Nct, Nicastrin, Drosophila melanogaster

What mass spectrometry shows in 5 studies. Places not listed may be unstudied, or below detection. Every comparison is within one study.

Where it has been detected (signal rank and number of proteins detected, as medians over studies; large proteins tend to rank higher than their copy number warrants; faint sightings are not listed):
• embryo: #980 of 1600 (1 study)
• S2R+ cells: #2600 of 4200 (1 study)
• testis: #3400 of 5700 (1 study)

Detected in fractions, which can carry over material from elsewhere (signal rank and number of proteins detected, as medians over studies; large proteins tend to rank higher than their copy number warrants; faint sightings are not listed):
• S2 cells, lipid droplets: #980 of 4100 (1 study)

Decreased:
• P. entomophila infection (16 h) vs uninfected — dissected guts of adult male Drosophila melanogaster — 1.7× (n=5)
• P. entomophila infection (16 h) vs uninfected — dissected guts of adult female Drosophila melanogaster — 1.8× (n=5)